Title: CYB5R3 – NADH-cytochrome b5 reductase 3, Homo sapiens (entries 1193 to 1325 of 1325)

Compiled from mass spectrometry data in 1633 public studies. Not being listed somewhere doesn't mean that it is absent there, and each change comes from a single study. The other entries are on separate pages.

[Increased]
- differentiation for 10 days vs undifferentiated, wild type [human SH-SY5Y neuroblastoma cells]: 1.9-fold (n=3)
- 2 days after wounding vs 1 day after wounding [full-thickness skin biopsies from leg wounds of healthy older adults]: 1.3-fold (n=14)
- primary ciliary dyskinesia vs cystic fibrosis before therapy [sputum of adults and adolescents]: 1.7-fold (n=29)
- FB23-2 (8 µM, 24 h) vs DMSO [patient-derived SU-DIPGXIII diffuse midline glioma cells]: 2.3-fold (n=3)
- hypoxia vs normoxia, both at pH 6.4 [human SW1222 colorectal cancer cells]: 1.9-fold (n=3)
- oxaliplatin vs untreated, both with OGT knockdown [human SW620 colorectal cancer cells]: 2.2-fold (n=3)
- Semliki Forest virus infection vs mock [human THP-1 cells]: 1.6-fold (n=4)
- TNF plus cycloheximide (24 h) vs before treatment [culture supernatant of human THP-1 cells]: quantified only in 24 h (n=4)
- PMA-differentiated M0 macrophages vs undifferentiated THP-1 monocytes [PMA-differentiated human THP-1 macrophages vs human THP-1 cells]: 2.1-fold (n=3)
- DON vs untreated [human U937 promonocytic cells]: 1.3-fold (n=3)
- DON plus prostratin vs untreated [human U937 promonocytic cells]: 1.3-fold (n=3)
- stage T2-T3 grade 3 vs stage Ta grade 1 tumours [urothelial bladder cancer tissue from patients]: 1.9-fold (n=6)
- reconditioning with whole blood vs decellularized [tissue-engineered human veins]: 5.1-fold (n=15)
- aging vs control [human WI-38 fibroblast cells]: 2.2-fold

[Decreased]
- SARS-CoV-2 infection vs mock [primary human brain astrocytes cultured from healthy cortical tissue]: 1.4-fold (n=3)
- HIV-1 and SARS-CoV-2 co-infection vs mock [primary human brain astrocytes cultured from healthy cortical tissue]: 1.5-fold (n=3)
- EBV infection (2 days) vs uninfected [primary B cells isolated from human peripheral blood and cultured]: 1.5-fold (n=3)
- EBV infection (4 days) vs uninfected [primary B cells isolated from human peripheral blood and cultured]: 1.8-fold (n=3)
- EBV infection (7 days) vs uninfected [primary B cells isolated from human peripheral blood and cultured]: 1.7-fold (n=3)
- EBV infection (14 days) vs uninfected [primary B cells isolated from human peripheral blood and cultured]: 2-fold (n=3)
- triple-negative breast tumor vs matched adjacent non-tumor tissue [surgically resected breast tissue from patients with triple-negative breast cancer]: 2.5-fold (n=9)
- complicated lesion vs atheromatous plaque [human carotid artery tissue]: quantified only in Atheroma (n=5)
- doxycycline-induced EWSR1-ERG knockdown vs untreated [human CHLA-25 Ewing sarcoma cells with doxycycline-inducible EWSR1-ERG shRNA]: 2.5-fold (n=3)
- primary colorectal carcinoma vs normal adjacent mucosa [colon tissue of patients with metastatic colorectal cancer]: 5.4-fold (n=4)
- doxycycline-induced EWSR1-ERG knockdown vs untreated [human EW-3 Ewing sarcoma cells with doxycycline-inducible EWSR1-ERG shRNA]: 2.6-fold (n=3)
- invasive carcinoma vs FOXJ1-negative epithelium [laser-microdissected epithelial cells from human fallopian tube lesions and high-grade serous carcinoma]: 1.6-fold (n=6)
- AIFM1 knockout vs wild type [AIFM1 complex size-exclusion fractions (100-200 kDa) of lysates from human HEK293T cells]: quantified only in Wild type (n=4)
- HNF4A DNA-binding domain deletion vs wild type, at day 9 [hepatic progenitor cells (day 9 of differentiation) derived from human embryonic stem cells]: 2.1-fold (n=4)
- HNF4A DNA-binding domain deletion vs wild type, at day 16 [immature hepatocytes (day 16 of differentiation) derived from human embryonic stem cells]: 3.2-fold (n=4)
- miR-940 overexpression vs control pre-miR transfection [human HT-1080 fibrosarcoma cells]: 2.1-fold (n=4)
- 25 µM mitragynine (24 h) vs DMSO vehicle [human HT-29 colorectal adenocarcinoma cells]: 1.8-fold (n=5)
- 50 µM mitragynine (24 h) vs DMSO vehicle [human HT-29 colorectal adenocarcinoma cells]: 1.7-fold (n=5)
- iPSC 201B7 vs parental dermal fibroblasts [human induced pluripotent stem cells 201B7 vs human dermal fibroblasts HDF1388 in culture]: 9.6-fold (n=3)
- aneurysm tissue without thrombus vs control aorta [infrarenal abdominal aorta tissue from human adults]: 1.8-fold (n=5)
- lesional vs non-lesional skin of psoriasis patients [laser-microdissected inner epidermis (excluding stratum corneum) of human skin biopsies]: 1.6-fold (n=8)
- lesional psoriasis skin vs healthy control skin [laser-microdissected inner epidermis (excluding stratum corneum) of human skin biopsies]: 1.6-fold (n=8)
- chronic BRAF-inhibitor resistant vs parental, both DMSO-treated [human K029A melanoma cells]: 2-fold (n=3)
- differentiation day 3 (72 h) vs proliferating myoblasts (day -1) [immortalized human KM155C25 skeletal muscle satellite cells]: 2.3-fold (n=3)
- differentiation day 4 (96 h) vs proliferating myoblasts (day -1) [immortalized human KM155C25 skeletal muscle satellite cells]: 2.7-fold (n=3)
- MALAT1 knockdown vs negative control [human LM3 hepatocellular carcinoma cells]: 1.6-fold (n=3)
- lung adenocarcinoma vs matched adjacent normal lung [surgically resected lung tissue from lung adenocarcinoma patients]: 1.7-fold (n=22)
- miR-200c knockout vs wild type, both treated with 5 µM doxorubicin for 6 h [human MCF7 breast cancer cells]: 2-fold (n=3)
- fixed for 24 h (1) vs fresh [single human MDA cells]: 1.5-fold (n=19)
- MDA-MB-231 triple-negative breast cancer cells vs non-tumorigenic MCF-10A cells [human MDA-MB-231 breast cancer cells vs human MCF-10A breast epithelial cells]: 1.7-fold (n=9)
- CAF-induced MDSC vs immature dendritic cells [monocyte-derived myeloid cells from healthy human blood donors]: 1.6-fold (n=3)
- long-term zinc treatment vs untreated [human PC-3 prostate cancer cells]: 1.7-fold (n=3)
- signet ring carcinoma cells vs non-cancerous epithelial cells [laser-microdissected cells from formalin-fixed prostate tissue of a patient with signet ring cell carcinoma]: 2.4-fold (n=3)
- 500 nM decitabine vs untreated [human SKOV3-IP1 ovarian cancer cells]: 1.6-fold (n=3)
- periprosthetic joint infection vs non-infectious arthroplasty failure [sonicate fluid from arthroplasty components removed at revision surgery from people]: 2.2-fold (n=24)

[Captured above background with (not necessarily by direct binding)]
- RUNX1 Ser276 peptide pull-down vs beads only [synthetic peptide pull-downs from human A375 melanoma cell lysate]: 2-fold (n=3)
- HA-EDEM2 pull-down vs empty vector pull-down [anti-HA pull-downs from human A375 melanoma cells]: 19-fold (n=3)
- calnexin-HA pull-down vs untagged-cell pull-down, mock-infected [anti-HA pull-downs of ER-enriched post-mitochondrial fractions from human A549 cells]: 6.2-fold (n=6)
- PLIN1-APEX2 labeling vs negative control without H2O2, both with forskolin [neutravidin pull-downs of biotinylated proteins from human adipocytes differentiated in culture from adipose-derived progenitor cells]: 2.4-fold (n=3)
- extracellular vesicles vs conditioned medium [extracellular vesicles from primary human adipose-derived stem/stromal cells cultured in serum-free medium vs conditioned medium of primary human adipose-derived stem/stromal cells cultured in serum-free medium]: quantified only in ASC vesicles (n=3)
- TXNDC15-GFP pull-down vs control IP [GFP pull-downs from human cultured epithelial cells]: 56-fold (n=2)
- extracellular vesicles vs conditioned medium [extracellular vesicles from primary human dermal fibroblasts cultured in serum-free medium vs conditioned medium of primary human dermal fibroblasts cultured in serum-free medium]: quantified only in DF vesicles (n=3)
- mEGFP-STXBP5 VAMP-like domain pull-down vs mEGFP alone [GFP-nanobody pull-downs from human endothelial cells expressing mEGFP-tagged proteins]: 2.9-fold (n=3)
- x-alk-IAA probe with UV vs DMSO vehicle [neutravidin pull-downs of clicked probe-labeled proteins from human epithelial cancer cells]: 3.9-fold (n=4)
- x-alk-IAA probe with UV vs without UV [neutravidin pull-downs of clicked probe-labeled proteins from human epithelial cancer cells]: 3.1-fold (n=4)
- x-alk-TA probe with UV vs without UV [neutravidin pull-downs of clicked probe-labeled proteins from human epithelial cancer cells]: 3.9-fold (n=4)
- CD47 delta TM pull-down vs control vector [anti-HA pull-downs from human glioblastoma cells]: 4.9-fold (n=4)
- anti-Protrudin immunoprecipitation vs no-antibody control [immunoprecipitates from DSP-crosslinked human HCT116 cells]: quantified only in Protrudin IP (n=3)
- Kir2.1 Δ314-315 mutant BioID vs transmembrane control BioID [BirA*-FLAG bait BioID streptavidin pull-downs from human Flp-In T-REx 293 cells]: quantified only in Kir2.1 mutant (n=3)
- SH-SZT2 pull-down (starved) vs SH-GFP pull-down [anti-Strep pull-downs from human HEK293 Flp-In T-REx cells inducibly expressing SH-tagged bait]: quantified only in SZT2 starved (n=6)
- RIPK2-miniTurbo pull-down vs GFP-miniTurbo, both DMSO [streptavidin pull-downs of miniTurbo proximity labelling in human Flp-In T-REx 293 cells]: 2.1-fold (n=3)
- FLAG-TOM20 pull-down vs control pull-down [anti-FLAG pull-downs of mitochondria from human HEK293 Flp-In T-REx cells]: 6.3-fold (n=4)
- HA-CCDC127 pull-down vs mock, both in FAM136A knockout cells [anti-HA immunoprecipitates from human HEK293 Flp-In T-REx FAM136A knockout cells grown on glucose]: quantified only in HA-CCDC127 (n=4)
- BmTyr with Cu labeling vs untransfected [human HEK293T cells, nucleus proximity-labeling samples]: 3.7-fold (n=3)
- APEX2-SEC12 vs APEX2 alone, in parental cells [human 293T cells expressing APEX2 alone or APEX2-tagged ER exit site components]: 3.7-fold (n=4)
- APEX2-SEC12 vs APEX2 alone, in TECPR2 mutant cells [human 293T cells expressing APEX2 alone or APEX2-tagged ER exit site components]: 3.9-fold (n=4)
- APEX2-SEC23A vs APEX2 alone, in TECPR2 mutant cells [human 293T cells expressing APEX2 alone or APEX2-tagged ER exit site components]: 2-fold (n=4)
- FAM134B BiCAP pull-down vs control vector pull-down, both with Torin 1 [anti-GFP BiCAP pull-downs from human HEK293T cells co-expressing V1 and V2 constructs]: 3-fold (n=3)
- lysosomal APEX2 (LAMP1) vs cytosolic APEX2 (NES) [streptavidin pull-downs of APEX2-biotinylated proteins from human HEK293T cells]: 4-fold (n=3)
- EMC1-myc (Bpa variants) pull-down vs empty vector control [anti-myc pull-downs from human HEK293T cells]: 3.1-fold (n=4)
- TOMM22-FLAG pull-down vs empty vector pull-down [anti-FLAG pull-downs from mitochondria of human HEK293T cells]: 2.8-fold (n=4)
- TOMM22-FLAG pull-down vs empty vector pull-down, both after tBu-PhoX crosslinking [anti-FLAG pull-downs from mitochondria of human HEK293T cells]: 9.5-fold (n=5)
- ER-tag anti-HA IP vs control-tag IP [human HEK293T cells expressing EMC3-mScarlet epitope-tag constructs]: 25-fold (n=3)
- probe-labelled vs no-probe control, in normal tumor-adjacent tissue [normal tumor-adjacent lung tissue of non-small cell lung cancer patients]: 2.1-fold (n=10)
- TLR7 probe vs IgG control [streptavidin pull-downs of cell-surface proximity-labelled human MEL562 melanoma cells]: 7.1-fold (n=3)
- surface biotinylation pull-down vs non-biotinylated control [KMT2A-rearranged B-cell precursor acute lymphoblastic leukemia patient-derived xenograft cells isolated from spleens of NSG mice]: quantified only in Biotinylated (n=11)
- PP-2 probe (5 µM) vs null probe (20 µM) [biotin-azide Neutravidin pull-downs of photo-crosslinked probe-labelled proteins from human SJSA-1 cells]: 4.5-fold (n=4)
- OB-b3 probe vs parent compound OB-b alone [streptavidin-type (NeutrAvidin) enrichment of probe-labelled proteins from human SJSA-1 cells]: 2.2-fold (n=4)
- probe PP-2 vs parent compound without probe [biotin-neutravidin enrichments of photo-crosslinked, clicked proteins from human SJSA-1 osteosarcoma cells]: 3.4-fold (n=4)
- NS4A BioID vs negative control [BioID proximity-labelled proteins from human T-REx HEK293 cells]: 3.5-fold (n=4)
- NS4B BioID vs negative control [BioID proximity-labelled proteins from human T-REx HEK293 cells]: 3.5-fold (n=4)

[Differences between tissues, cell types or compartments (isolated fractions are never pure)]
- embryonal carcinoma cells vs foreskin fibroblasts [Homo sapiens]: 5.5-fold lower (n=3)
- adipocyte-fraction EVs vs stromal vascular fraction EVs [Homo sapiens extracellular vesicles]: 25-fold higher (n=11)
- primary adipocytes vs stromal vascular fraction [Homo sapiens]: 2.2-fold higher (n=7)
- EV-rich SEC fraction vs bulk protein SEC fraction [Homo sapiens ascites]: 2.6-fold higher (n=12)
- blood outgrowth endothelial cells vs umbilical vein endothelial cells, both untreated [Homo sapiens]: 1.7-fold higher (n=3)
- density fraction 7 (mitochondria-enriched EVs) vs fraction 4 (endo-lysosomal-enriched EVs) [extracellular vesicles isolated by density gradient from postmortem brain tissue of individuals with Alzheimer's disease]: 1.5-fold higher (n=8)
- cancer-associated fibroblasts vs cancer cell lines [Homo sapiens]: 4.8-fold higher (n=3)
- membrane/organelle fraction vs cytosol, resting cells [Homo sapiens CD4+ T cells]: 4.9-fold higher (n=3)
- CD8+ T cells vs B cells [Homo sapiens]: 1.9-fold lower (n=4)
- artery vs adjacent parenchyma, non-demented control [Homo sapiens]: 2.2-fold higher (n=4)
- isolated cerebral vessels vs bulk cortical tissue [cortical brain tissue of healthy adult humans]: 4.2-fold higher (n=4)
- nucleus vs cytoplasm in mock-infected cells [Homo sapiens cultured cells]: 5-fold lower (n=4)
- cultured fibroblasts vs cultured keratinocytes [Homo sapiens]: 2.1-fold higher (n=5)
- embryonic stem cells vs foreskin fibroblasts [Homo sapiens]: 6.3-fold lower (n=3)
- fibroblasts vs embryonic stem cells [Homo sapiens]: 7.6-fold higher (n=3)
- fibroblasts vs iPSCs [Homo sapiens]: 5.5-fold higher (n=3)
- foreskin fibroblasts vs H9 embryonic stem cells [Homo sapiens]: 3-fold higher (n=3)
- foreskin fibroblasts vs HS980 embryonic stem cells [Homo sapiens]: 2.6-fold higher (n=3)
- nuclear vs cytoplasmic fraction, mock-infected [Homo sapiens foreskin fibroblasts]: 3.3-fold lower (n=3)
- tumor cell regions vs cancer-associated fibroblast regions [Homo sapiens]: 3.3-fold lower (n=3)
- nuclear fraction vs cytoplasmic fraction [Homo sapiens HEK293F cells]: 3.5-fold lower (n=4)
- microsomes vs cell lysate [human HEK293T cells expressing cleavable epitope-tagged REEP5]: 2.1-fold higher (n=3)
- microsomes vs cell lysate [human HEK293T cells expressing cleavable epitope-tagged SEC61b]: 2.3-fold higher (n=3)
- HepG2 cells vs PH5CH hepatocytes [Homo sapiens]: 2.3-fold higher (n=3)
- HUVECs vs iPSCs [Homo sapiens]: 3.1-fold higher (n=3)
- KURAMOCHI vs OVSAHO cells [Homo sapiens]: 2-fold higher (n=6)
- KURAMOCHI vs NIHOVCAR3 cells [Homo sapiens]: 5.3-fold higher (n=6)
- KURAMOCHI vs CAOV3 cells [Homo sapiens]: 2.1-fold higher (n=6)
- CD44-negative GLAST-negative oligodendrocyte-like cells vs CD44-positive GLAST-positive astrocyte-like cells [sorted cells of the IDH1-mutant astrocytoma-derived line LGG275 after growth factor withdrawal]: 1.5-fold lower (n=3)
- liver sinusoidal endothelial cells vs hepatocytes [Homo sapiens]: 3.2-fold lower (n=3)
- MCF-7 vs HEK293 cells [Homo sapiens]: 1.9-fold lower (n=3)
- MoVes vs small EVs [extracellular vesicles from human MDA-MB-231 breast cancer cells]: 7.4-fold higher (n=3)
- islets vs exocrine tissue, non-pregnant [Homo sapiens]: 1.5-fold higher (n=6)
- stroma vs tumor epithelium [Homo sapiens]: 1.6-fold higher (n=15)
- PC3 vs 22RV1 cells, both vehicle controls in full medium [Homo sapiens]: 1.8-fold higher (n=2)
- RKO cells vs iPSCs [Homo sapiens]: 2.6-fold higher (n=3)
- SCC-25 cells vs HSC-6 cells [Homo sapiens]: 3-fold higher (n=3)
- tumor cell compartment vs stroma compartment, primary tumor [Homo sapiens]: 2.1-fold lower (n=12)
- small extracellular vesicles vs cell lysate [human SW480 colorectal cancer cells]: quantified only in SW480 lysate (n=3)
- whole adipose tissue vs stromal vascular fraction [Homo sapiens]: 1.5-fold higher (n=7)

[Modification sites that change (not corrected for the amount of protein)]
- K115 acetylation (P00387): MS-275 (3 µM, 24 h) vs untreated [human HAP1 cells]: 1.3-fold higher (n=3)
- K115 acetylation (P00387): KANSL2 knockout vs wild type [human JJN3 multiple myeloma cells]: 1.6-fold lower (n=4)
- K115 ubiquitylation (GlyGly on lysine) (P00387): atrial fibrillation vs sinus rhythm [left atrial appendage tissue of patients undergoing cardiac valve surgery]: 2.3-fold higher (n=3)
- K154 GlyGly(K) remnant of ubiquitin and ISG15 conjugation (P00387): ISG15 knockdown vs control [lipid droplets isolated from oleic acid-treated, Mycobacterium tuberculosis-infected human THP-1 macrophages]: 1.9-fold lower (n=3)
- K164 GlyGly(K) remnant of ubiquitin and ISG15 conjugation (P00387): ISG15 knockdown vs control [lipid droplets isolated from oleic acid-treated, Mycobacterium tuberculosis-infected human THP-1 macrophages]: 1.8-fold higher (n=3)
- S146 phosphorylation (P00387): DYRK1A(WT)-SFB overexpression vs parental [human RPE-1 retinal pigment epithelial cells]: 2-fold higher (n=4)
- S146 phosphorylation (P00387): kinase-dead DYRK1A(K188R)-SFB vs wild-type DYRK1A-SFB overexpression [human RPE-1 retinal pigment epithelial cells]: 1.8-fold lower (n=4)
- T35 phosphorylation (P00387): 10% serum (10 min) vs untreated [human BT-474 cells]: 11-fold lower (n=4)